SQDG 18:0_18:3

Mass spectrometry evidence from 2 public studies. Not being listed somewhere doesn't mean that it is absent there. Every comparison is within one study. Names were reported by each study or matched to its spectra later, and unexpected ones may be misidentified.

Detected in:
  aerial parts (Arabidopsis thaliana) [1 study]
  fruit (Fragaria x ananassa) [1 study]
  leaf (Lactuca sativa) [1 study]
  leaf (Ocimum basilicum) [1 study]
  aerial parts (Oryza sativa) [1 study]
  aerial parts (Solanum melongena) [1 study]